Free carnitine and acylcarnitines in human skeletal muscle from control surgical patients

Skeletal muscle biopsies were taken from patients without cancer who were having abdominal surgery, as the control group of a study on pancreatic cancer cachexia. Free carnitine and its acyl esters were measured by targeted mass spectrometry. Carnitine carries long-chain fatty acids into mitochondria for beta-oxidation, and acylcarnitines of different chain lengths reflect the state of fatty acid and amino acid breakdown in the tissue.

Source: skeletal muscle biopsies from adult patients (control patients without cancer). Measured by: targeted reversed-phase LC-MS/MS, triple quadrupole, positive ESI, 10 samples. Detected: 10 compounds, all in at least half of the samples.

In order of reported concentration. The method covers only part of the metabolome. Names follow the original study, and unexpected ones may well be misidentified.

• Carnitine
• CAR 2:0
• CAR 3:0
• CAR 18:1
• CAR 4:0
• CAR 16:0
• CAR 18:0; seen in 8 of 10
• CAR 14:0; seen in 8 of 10
• CAR 8:0; seen in 8 of 10
• CAR 5:0; seen in 5 of 10

Free carnitine ranks first and acetylcarnitine (CAR 2:0) a clear second, as expected for muscle, where carnitine buffers excess acetyl-CoA. Among the longer esters, CAR 18:1 and CAR 16:0 sit above the medium-chain species, in line with oleate and palmitate being the main fatty acids oxidized. The controls were surgical patients rather than healthy volunteers.